HexCer 18:0;O3/22:0;O

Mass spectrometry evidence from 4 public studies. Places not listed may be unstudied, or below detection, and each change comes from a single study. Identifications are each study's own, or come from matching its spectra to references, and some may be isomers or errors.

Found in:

feces (Mus musculus): 1 study
kidney (Mus musculus): 1 study
small intestine (Mus musculus): 1 study
blood plasma (Mus musculus): 1 study
kidney (Rattus norvegicus): 1 study

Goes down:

Alport syndrome vs healthy control — urine of adult human donors — 1.6x (n=20)
diabetic kidney disease vs healthy control — urine of adult human donors — 1.7x (n=15)